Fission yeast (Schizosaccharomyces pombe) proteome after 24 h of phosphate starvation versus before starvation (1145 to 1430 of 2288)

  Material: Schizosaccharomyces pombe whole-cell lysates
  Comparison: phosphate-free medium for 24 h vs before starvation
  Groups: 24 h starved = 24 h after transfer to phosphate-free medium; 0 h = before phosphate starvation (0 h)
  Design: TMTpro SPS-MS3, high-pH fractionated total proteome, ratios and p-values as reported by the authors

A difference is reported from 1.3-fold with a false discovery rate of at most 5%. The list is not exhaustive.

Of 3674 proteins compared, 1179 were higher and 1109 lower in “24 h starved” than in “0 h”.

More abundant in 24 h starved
  new13, Uncharacterized protein new13 [1.9×]
  gpc1, Glycerophosphocholine acyltransferase 1 [1.9×]
  npc2, Phosphatidylglycerol/phosphatidylinositol transfer protein [1.9×]
  SPBC26H8.05c, Putative serine/threonine-protein phosphatase C26H8.05c [1.9×]
  mak3, Peroxide stress-activated histidine kinase mak3 [1.9×]
  phb1, Prohibitin-1 [1.9×]
  coq9, Ubiquinone biosynthesis protein coq9, mitochondrial [1.9×]
  tim11, ATP synthase subunit e, mitochondrial [1.9×]
  cyr1, Adenylate cyclase [1.9×]
  str3, Cystathionine beta-lyase [1.9×]
  vps1301, Intermembrane lipid transfer protein vps1301 [1.9×]
  ste4, Sexual differentiation protein ste4 [1.9×]
  ipk1, Inositol-pentakisphosphate 2-kinase [1.9×]
  mdv1, Mitochondrial division protein 1 [1.9×]
  SPAC1486.03c, G-patch domain-containing protein C1486.03 [1.9×]
  SPCC622.01c, Uncharacterized membrane protein C622.01c [1.9×]
  SPBC32F12.10, Phosphoglucomutase [1.9×]
  SPAC3A12.02, Putative inorganic pyrophosphatase C3A12.02 [1.9×]
  cul1, Cullin-1 [1.9×]
  pam17, Presequence translocated-associated motor subunit pam17, mitochondrial [1.9×]
  rip1, Cytochrome b-c1 complex subunit Rieske, mitochondrial [1.9×]
  hip3, Histone transcription regulator 3 homolog [1.9×]
  SPBC4.06, Probable acid phosphatase SPBC4.06 [1.9×]
  cgs2, 3',5'-cyclic-nucleotide phosphodiesterase [1.9×]
  SPAC644.13c, Protein YIP4 [1.9×]
  sec8, Exocyst complex component sec8 [1.9×]
  fzo1, Transmembrane GTPase fzo1 [1.9×]
  SPCC1183.03c, Frataxin homolog, mitochondrial [1.9×]
  gid7, GID complex subunit 7 [1.9×]
  alp41, ADP-ribosylation factor-like protein alp41 [1.8×]
  ubp14, Ubiquitin carboxyl-terminal hydrolase 14 [1.8×]
  hsv2, SVP1-like protein 2 [1.8×]
  pdc1, Enhancer of mRNA-decapping protein 4-like protein pdc1 [1.8×]
  app1, Protein app1 [1.8×]
  SPAC13G7.11, Uncharacterized protein C13G7.11 [1.8×]
  SPAC11D3.15, Uncharacterized protein C11D3.15 [1.8×]
  pmc1, Calcium-transporting ATPase 2 [1.8×]
  vma6, V-type proton ATPase subunit d [1.8×]
  ctf1, Cleavage and termination factor 1 [1.8×]
  cys12, Cysteine synthase 2 [1.8×]
  fyu1, Probable UTP--glucose-1-phosphate uridylyltransferase [1.8×]
  nbs1, DNA repair and telomere maintenance protein nbs1 [1.8×]
  SPAC57A7.07c, Uncharacterized protein C57A7.07c [1.8×]
  fat1, Actin-interacting protein 3 homolog [1.8×]
  SPBC20F10.07, Uncharacterized membrane protein C20F10.07 [1.8×]
  SPCP31B10.02, UPF0651 protein P31B10.02, mitochondrial [1.8×]
  gup1, Membrane-bound O-acyltransferase gup1 [1.8×]
  SPCC285.14, Uncharacterized protein CC285.14 [1.8×]
  crk1, Serine/threonine-protein kinase crk1 [1.8×]
  mak1, Peroxide stress-activated histidine kinase mak1 [1.8×]
  osh3, Oxysterol-binding protein homolog C23H4.01c [1.8×]
  mei2, Meiosis protein mei2 [1.8×]
  SPBC16A3.12c, Probable lipase C16A3.12c [1.8×]
  sat1, Protein sat1 [1.8×]
  vps74, Vacuolar protein sorting-associated protein 74 [1.8×]
  cki1, Casein kinase I homolog 1 [1.8×]
  SPAC4H3.09, Putative acyl carrier protein, mitochondrial [1.8×]
  isa2, Iron-sulfur assembly protein 2 [1.8×]
  vps26, Vacuolar protein sorting-associated protein 26 [1.8×]
  arc1, Actin-related protein 2/3 complex subunit 1 [1.8×]
  tpx1, Peroxiredoxin tpx1 [1.8×]
  pku70, ATP-dependent DNA helicase II subunit 1 [1.8×]
  SPAC25B8.10, Uncharacterized methyltransferase-like C25B8.10 [1.8×]
  snx41, Sorting nexin-41 [1.8×]
  pi053, Probable transcriptional regulatory protein C8D2.12c [1.8×]
  fmo1, Thiol-specific monooxygenase [1.8×]
  adh1, Alcohol dehydrogenase [1.8×]
  ucp8, UBA domain-containing protein 8 [1.8×]
  SPCC24B10.02c, Uncharacterized kinase C24B10.02c [1.8×]
  clc1, Clathrin light chain [1.8×]
  vma8, V-type proton ATPase subunit D [1.8×]
  egt2, Hercynylcysteine sulfoxide lyase [1.8×]
  vma1, V-type proton ATPase catalytic subunit A [1.8×]
  ubc13, Ubiquitin-conjugating enzyme E2 13 [1.8×]
  SPAC144.17c, Putative 6-phosphofructo-2-kinase/fructose-2,6-bisphosphatase C144.17c [1.8×]
  SPBC1703.11, OPA3-like protein [1.8×]
  SPBC3B8.08, Uncharacterized protein C3B8.8 [1.8×]
  mug56, Forespore membrane adapter protein MUG56 [1.8×]
  pex11, Peroxisomal biogenesis factor 11 [1.8×]
  dnm1, Dynamin-related protein dnm1 [1.8×]
  SPBC18E5.07, Uncharacterized serine-rich protein C18E5.07 [1.8×]
  vma4, V-type proton ATPase subunit E [1.8×]
  SPBC776.07, Mitochondrial acidic protein mam33 [1.8×]
  SPBC646.03, Glutamyl-tRNA(Gln) amidotransferase subunit A, mitochondrial [1.8×]
  SPBC12D12.05c, Uncharacterized mitochondrial carrier C12D12.05c [1.8×]
  SPAC15A10.12c, Uncharacterized protein C15A10.12c [1.8×]
  SPCC1827.02c, Probable choline-phosphate cytidylyltransferase [1.8×]
  SPBC428.12c, Uncharacterized RNA-binding protein C428.12c [1.8×]
  SPAC922.04, Uncharacterized protein C922.04 [1.8×]
  win1, MAP kinase kinase kinase win1 [1.8×]
  ubc1, Ubiquitin-conjugating enzyme E2 1 [1.8×]
  clr3, Histone deacetylase clr3 [1.8×]
  SPCC757.04, Uncharacterized transcriptional regulatory protein C757.04 [1.8×]
  acp1, F-actin-capping protein subunit alpha [1.8×]
  arg11, Protein arg11, mitochondrial [1.8×]
  lsb5, Protein lsb5 [1.8×]
  pdp2, PWWP domain-containing protein2 [1.8×]
  bun62, UBP9-binding protein bun62 [1.8×]
  asp1, Inositol hexakisphosphate and diphosphoinositol-pentakisphosphate kinase [1.8×]
  tpp1, Trehalose-phosphatase [1.7×]
  dsc4, DSC E3 ubiquitin ligase complex subunit 4 [1.7×]
  snx4, Sorting nexin-4 [1.7×]
  SPCC4B3.06c, NAD(P)H-dependent FMN reductase C4B3.06c [1.7×]
  vps1, Vacuolar protein sorting-associated protein 1 [1.7×]
  SPAC343.13, Glutamyl-tRNA(Gln) amidotransferase subunit B, mitochondrial [1.7×]
  rad2, Flap endonuclease 1 [1.7×]
  sts5, Protein sts5 [1.7×]
  tdh1, Glyceraldehyde-3-phosphate dehydrogenase 1 [1.7×]
  nas2, Probable 26S proteasome regulatory subunit p27 [1.7×]
  cdc31, Cell division control protein 31 [1.7×]
  SPAC688.07c, Uncharacterized protein C688.07c [1.7×]
  cbp6, Cytochrome B pre-mRNA-processing protein 6 [1.7×]
  SPBP16F5.05c, Ankyrin repeat-containing protein P16F5.05c [1.7×]
  SPBC1683.02, Uncharacterized deaminase C1683.02 [1.7×]
  sec74, Arf guanine nucleotide exchange factor sec74 [1.7×]
  SPAPB24D3.08c, Zinc-type alcohol dehydrogenase-like protein PB24D3.08c [1.7×]
  tsf1, Elongation factor Ts, mitochondrial [1.7×]
  mgl1, Putative monoglyceride lipase [1.7×]
  SPAC664.13, Uncharacterized protein C664.13 [1.7×]
  mod5, Cell polarity protein mod5 [1.7×]
  cmp7, Charged multivesicular body protein 7 [1.7×]
  phb2, Prohibitin-2 [1.7×]
  SPBC25H2.16c, Probable ADP-ribosylation factor-binding protein C25H2.16c [1.7×]
  SPBC4.02c, Uncharacterized protein C4.02c [1.7×]
  SPAC26A3.11, Hydrolase C26A3.11 [1.7×]
  SPAC17C9.11c, Uncharacterized protein C17C9.11c [1.7×]
  hob1, Protein hob1 [1.7×]
  act2, Actin-related protein 3 [1.7×]
  ape1, Aminopeptidase 1 [1.7×]
  SPAC10F6.17c, Protein phosphatase 2C homolog C10F6.17c [1.7×]
  vma7, V-type proton ATPase subunit F [1.7×]
  SPAC3H1.08c, Uncharacterized CCDC90 family protein C3H1.08c, mitochondrial [1.7×]
  vma3, V-type proton ATPase subunit c [1.7×]
  vps35, Vacuolar protein sorting-associated protein 35 [1.7×]
  SPAC16A10.02, Putative RNA polymerase II transcriptional coactivator [1.7×]
  SPAC1834.10c, Uncharacterized protein C1834.10c [1.7×]
  SPBC725.01, Aspartate aminotransferase, mitochondrial [1.7×]
  taf5, SAGA complex/transcription factor TFIID complex subunit Taf5 [1.7×]
  obp1, Oxysterol-binding protein-like protein 1 [1.7×]
  SPBC2D10.04, Putative arrestin-related trafficking adapter C2D10.04 [1.7×]
  sds23, Protein sds23/moc1 [1.7×]
  uap1, Probable UDP-N-acetylglucosamine pyrophosphorylase [1.7×]
  SPAC732.02c, Probable fructose-2,6-bisphosphatase C732.02c [1.7×]

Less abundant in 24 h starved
  SPAC4H3.07c, Putative thiosulfate sulfurtransferase, mitochondrial [1.8×]
  tif11, Eukaryotic translation initiation factor 1A [1.8×]
  gef1, Rho guanine nucleotide exchange factor gef1 [1.8×]
  rot1, Protein rot1 [1.8×]
  SPAC30C2.04, tRNA-aminoacylation cofactor arc1 [1.8×]
  utp11, Probable U3 small nucleolar RNA-associated protein 11 [1.8×]
  tef102, Elongation factor 1-alpha-B [1.8×]
  SPAC13G6.09, Uncharacterized protein C13G6.09 [1.8×]
  pac1, Double-strand-specific pac1 ribonuclease [1.8×]
  sos7, Outer kinetochore KNL1 complex subunit sos7 [1.8×]
  car1, Arginase [1.8×]
  ibp1, Dual specificity phosphatase ibp1 [1.8×]
  snd1, Staphylococcal nuclease domain-containing protein 1 [1.8×]
  SPBC18H10.20c, Uncharacterized protein C18H10.20c [1.8×]
  SPAC4G8.04, TBC domain-containing protein C4G8.04 [1.8×]
  esf1, Pre-rRNA-processing protein esf1 [1.8×]
  krp1, Dibasic-processing endoprotease [1.8×]
  rhp51, DNA repair protein rhp51 [1.8×]
  sde2, Splicing regulator sde2 [1.8×]
  mss116, ATP-dependent RNA helicase mss116, mitochondrial [1.8×]
  SPAC23G3.12c, PDZ domain-containing protein C23G3.12c [1.8×]
  cdc13, G2/mitotic-specific cyclin cdc13 [1.8×]
  nmd3, 60S ribosomal export protein nmd3 [1.8×]
  gms1, UDP-galactose transporter [1.8×]
  lac1, Sphingosine N-acyltransferase lac1 [1.8×]
  dre2, Fe-S cluster assembly protein dre2 [1.8×]
  SPCC645.12c, Uncharacterized protein C645.12c [1.8×]
  met17, Homocysteine synthase [1.8×]
  SPAC25G10.08, Eukaryotic translation initiation factor 3 subunit B [1.8×]
  SPCC4B3.18, Uncharacterized protein C4B3.18 [1.8×]
  SPAC57A7.12, Heat shock protein 70 homolog C57A7.12 [1.8×]
  tif51a, Eukaryotic translation initiation factor 5A-1 [1.8×]
  SPCC965.13, Uncharacterized transporter C965.13 [1.8×]
  trp1, Multifunctional tryptophan biosynthesis protein [1.8×]
  pi038, Deoxyribonuclease Tat-D [1.8×]
  SPBP23A10.03c, Succinate dehydrogenase assembly factor 3, mitochondrial [1.8×]
  pso2, DNA cross-link repair protein pso2/snm1 [1.8×]
  ade5, Phosphoribosylglycinamide formyltransferase [1.8×]
  wis2, 40 kDa peptidyl-prolyl cis-trans isomerase [1.8×]
  trp2, Tryptophan synthase [1.8×]
  utp25, U3 small nucleolar RNA-associated protein 25 [1.8×]
  SPBC31F10.03, Glutathione-specific gamma-glutamylcyclotransferase [1.8×]
  cct3, T-complex protein 1 subunit gamma [1.8×]
  gar2, Protein gar2 [1.8×]
  tfa1, Transcription initiation factor IIE subunit alpha [1.8×]
  SPBC582.10c, Uncharacterized ATP-dependent helicase C582.10c [1.8×]
  srp14, Signal recognition particle subunit srp14 [1.8×]
  kei1, Inositol phosphorylceramide synthase regulatory subunit kei1 [1.8×]
  dph2, 2-(3-amino-3-carboxypropyl)histidine synthase subunit 2 [1.8×]
  rex3, RNA exonuclease 3 [1.8×]
  nop58, Nucleolar protein 58 [1.8×]
  sol1, SWI/SNF chromatin-remodeling complex subunit sol1 [1.8×]
  gcn3, Translation initiation factor eIF2B subunit alpha [1.8×]
  SPAC24C9.12c, Probable serine hydroxymethyltransferase, cytosolic [1.8×]
  sls1, Mitochondrial translation factor sls1 [1.8×]
  SPAP14E8.02, Transcription factor P14E8.02 [1.7×]
  rtt109, Histone acetyltransferase rtt109 [1.7×]
  SPAC694.02, Uncharacterized helicase C694.02 [1.7×]
  pib2, Glutamine sensor pib2 [1.7×]
  pop1, Ribonucleases P/MRP protein subunit pop1 [1.7×]
  ppt1, Serine/threonine-protein phosphatase T [1.7×]
  mrpl9, Large ribosomal subunit protein uL3m [1.7×]
  rpc19, DNA-directed RNA polymerases I and III subunit RPAC2 [1.7×]
  pcf1, Chromatin assembly factor 1 subunit A [1.7×]
  pvg3, Beta-1,3-galactosyltransferase pvg3 [1.7×]
  SPBC3E7.11c, Uncharacterized J domain-containing protein C3E7.11c [1.7×]
  cbr1, NADH-cytochrome b5 reductase 1 [1.7×]
  trm141, tRNA N(3)-methylcytidine methyltransferase trm141 [1.7×]
  pol5, rDNA transcriptional regulator pol5 [1.7×]
  ymc1, Glutamate/glycine mitochondrial carrier ymc1 [1.7×]
  ppk38, Protein kinase domain-containing protein ppk38 [1.7×]
  SPBC9B6.07, Ribosomal RNA-processing protein 1 homolog [1.7×]
  SPAC12B10.04, Probable tubulin--tyrosine ligase C12B10.04 [1.7×]
  ups1, Uroporphyrinogen-III synthase [1.7×]
  gcn1, eIF-2-alpha kinase activator gcn1 [1.7×]
  ppk1, Serine/threonine-protein kinase ppk1 [1.7×]
  ort1, Mitochondrial ornithine transporter 1 [1.7×]
  pho88, SRP-independent targeting protein 3 homolog [1.7×]
  SPCC777.12c, Uncharacterized protein C777.12c [1.7×]
  btb2, BTB/POZ domain-containing protein 2 [1.7×]
  pch1, Cyclin pch1 [1.7×]
  SPBC15C4.05, Uncharacterized helicase C15C4.05 [1.7×]
  tra1, SAGA complex/NuA4 acetyltransferase complex subunit Tra1 [1.7×]
  pol1, DNA polymerase alpha catalytic subunit [1.7×]
  utp22, U3 small nucleolar RNA-associated protein 22 [1.7×]
  sdo1, Ribosome maturation protein sdo1 [1.7×]
  lys3, Saccharopine dehydrogenase [NAD(+), L-lysine-forming] [1.7×]
  puf6, Pumilio homology domain family member 6 [1.7×]
  mtr4, ATP-dependent RNA helicase mtr4 [1.7×]
  his1, ATP phosphoribosyltransferase [1.7×]
  lid2, Lid2 complex component lid2 [1.7×]
  swr1, Helicase swr1 [1.7×]
  rpa43, DNA-directed RNA polymerase I subunit rpa43 [1.7×]
  mis4, Sister chromatid cohesion protein mis4 [1.7×]
  met9, Methylenetetrahydrofolate reductase 1 [1.7×]
  get3, ATPase get3 [1.7×]
  ccs1, Superoxide dismutase 1 copper chaperone [1.7×]
  snu23, U4/U6.U5 small nuclear ribonucleoprotein component snu23 [1.7×]
  lys1, L-2-aminoadipate reductase [1.7×]
  xap5, FAM50 family protein C1020.12c [1.7×]
  SPCC14G10.02, Uncharacterized protein C14G10.02 [1.7×]
  snu13, 13 kDa ribonucleoprotein-associated protein [1.7×]
  pam16, Mitochondrial import inner membrane translocase subunit tim16 [1.7×]
  rpb8, DNA-directed RNA polymerases I, II, and III subunit RPABC3 [1.7×]
  mex67, mRNA export factor mex67 [1.7×]
  nop9, Nucleolar protein 9 [1.7×]
  sec67, ER protein translocation subcomplex subunit sec67 [1.7×]
  gua1, Inosine-5'-monophosphate dehydrogenase [1.7×]
  SPCC594.02c, Uncharacterized protein C594.02c [1.7×]
  clu1, Clustered mitochondria protein homolog [1.7×]
  cct1, T-complex protein 1 subunit alpha [1.7×]
  SPCC1682.09c, Uncharacterized mitochondrial carrier C1682.09c [1.7×]
  utp4, U3 small nucleolar RNA-associated protein 4 [1.7×]
  ght2, High-affinity glucose transporter ght2 [1.7×]
  pol3, DNA polymerase delta catalytic subunit [1.7×]
  SPBC460.01c, Uncharacterized amino-acid permease C460.01c [1.7×]
  rli1, Translation initiation factor rli1 [1.7×]
  cox1101, Rsm22-cox11 tandem protein 1, mitochondrial [1.7×]
  ptp4, CTP-dependent diacylglycerol kinase 1 [1.7×]
  SPAC1B1.04c, PAB-dependent poly(A)-specific ribonuclease subunit pan3-like [1.7×]
  set2, Histone-lysine N-methyltransferase, H3 lysine-36 specific [1.7×]
  pro3, Pyrroline-5-carboxylate reductase [1.7×]
  spm2, Ubiquitin-conjugating enzyme spm2 [1.7×]
  gtp1, GTP-binding protein 1 [1.7×]
  mtr1, Ribosome quality control complex subunit 2 [1.7×]
  gdh1, NADP-specific glutamate dehydrogenase [1.7×]
  rrp4, Exosome complex component rrp4 [1.7×]
  aps1, Diphosphoinositol polyphosphate phosphohydrolase aps1 [1.7×]
  pmm1, Phosphomannomutase [1.7×]
  sap114, Pre-mRNA-splicing factor sap114 [1.7×]
  SPBC13E7.03c, RNA-binding protein vts1 [1.7×]
  dis32, DIS3-like exonuclease 2 [1.7×]
  erg5, C-22 sterol desaturase ERG5 [1.7×]
  ynd1, Golgi apyrase [1.6×]
  ala1, Alanine--tRNA ligase [1.6×]
  SPAC22F8.04, Uncharacterized transporter C22F8.04 [1.6×]
  erg10, Acetyl-CoA acetyltransferase [1.6×]
  ada2, SAGA complex subunit Ada2 [1.6×]
  SPCC1672.07, U3 small nucleolar RNA-associated protein 21 homolog [1.6×]
  rad26, DNA repair protein rad26 [1.6×]
  hsk1, Cell cycle serine/threonine-protein kinase hsk1 [1.6×]
  mob2, Maintenance of ploidy protein mob2 [1.6×]
  thr1, Homoserine kinase [1.6×]